## Tudor domain-containing protein (A0A0D9RT05) in Chlorocebus sabaeus

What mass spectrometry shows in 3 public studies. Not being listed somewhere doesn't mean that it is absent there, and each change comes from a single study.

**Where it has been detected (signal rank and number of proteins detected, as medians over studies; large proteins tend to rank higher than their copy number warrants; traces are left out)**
Vero E6 cells: rank 1700 of 6100 (1 study)
Vero E6 cells (Chlorocebus sabaeus with Severe acute respiratory syndrome coronavirus 2): rank 1800 of 5300 (2 studies, 1700 to 1800)
COS-7 cells: rank 4100 of 7900 (1 study)